**Gprc5c (G-protein coupled receptor family C group 5 member C), Rattus norvegicus**

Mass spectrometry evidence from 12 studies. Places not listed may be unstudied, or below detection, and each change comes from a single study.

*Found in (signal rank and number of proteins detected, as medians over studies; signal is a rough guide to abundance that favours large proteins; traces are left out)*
* urine  rank 380 of 1900 (1 study)
* kidney tubules  rank 1600 of 5900 (1 study)
* kidney  rank 1400 of 4000 (4 studies, 1100 to 1800)
* glomerulus  rank 2300 of 6200 (1 study)
* INS-1 832/13 cells  rank 1700 of 3200 (1 study)
* heart primordium  rank 3000 of 7200 (1 study)
* INS-1E cells  rank 4400 of 10000 (1 study)
* INS-1 cells  rank 3500 of 5000 (1 study)

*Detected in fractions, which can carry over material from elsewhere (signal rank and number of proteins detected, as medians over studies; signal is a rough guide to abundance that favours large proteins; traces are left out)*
* INS-1E cells, nucleus  rank 2000 of 9300 (1 study)

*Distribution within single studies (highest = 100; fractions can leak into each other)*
* kidney 100, liver 9
* kidney 100
* fractions of INS-1E cells: nucleus 100, membranes 35, whole 26, cytoplasm 3

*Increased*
* 1 day of differentiation vs undifferentiated myoblasts, in membrane-enriched fraction of rat L6 myoblast cell line differentiated into myotubes: 1.8x (n=3)
* 3 days of differentiation vs undifferentiated myoblasts, in membrane-enriched fraction of rat L6 myoblast cell line differentiated into myotubes: 2.5x (n=3)
* 7-day myotubes vs undifferentiated myoblasts, in membrane-enriched fraction of rat L6 myoblast cell line differentiated into myotubes: 4.2x (n=3)

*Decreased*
* thapsigargin 200 nM (16 h) vs untreated, in rat INS-1E insulinoma cells: 1.4x (n=2)
* thapsigargin 200 nM (24 h) vs untreated, in rat INS-1E insulinoma cells: 1.5x (n=2)

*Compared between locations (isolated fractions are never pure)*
* cytoplasm vs total lysate, in Rattus norvegicus INS-1E cells: 9.6x lower (n=3)
* nucleus vs total lysate, in Rattus norvegicus INS-1E cells: 3.7x higher (n=3)
* kidney vs lung, in Rattus norvegicus: quantified only in kidney (n=8, technical repeats)
* lung vs kidney, in Rattus norvegicus: quantified only in kidney (n=4)
* testis vs kidney, in Rattus norvegicus: quantified only in kidney (n=4)

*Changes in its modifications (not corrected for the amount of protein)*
* S402 and/or S405 phosphorylation (Q3KRC4): hyperosmotic stress vs untreated, in differentiated rat L6 myotubes: 2.9x lower (n=3)